## Gallus gallus ADH4 (S-(hydroxymethyl)glutathione dehydrogenase) [F1NI89]

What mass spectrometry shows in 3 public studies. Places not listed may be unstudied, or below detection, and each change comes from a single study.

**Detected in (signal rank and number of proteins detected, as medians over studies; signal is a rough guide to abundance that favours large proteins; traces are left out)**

- chondrogenic micromass culture: no. 220 of 5900 (1 study)
- midbrain: no. 370 of 5800 (1 study)
- bursa of Fabricius (Gallus gallus with Reticuloendotheliosis virus): no. 1200 of 5600 (1 study)

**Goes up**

- chondrogenic micromass cultures from chicken embryonic limb bud chondroprogenitor cells; day 6 vs day 1 of chondrogenic culture: 1.6-fold (n=3)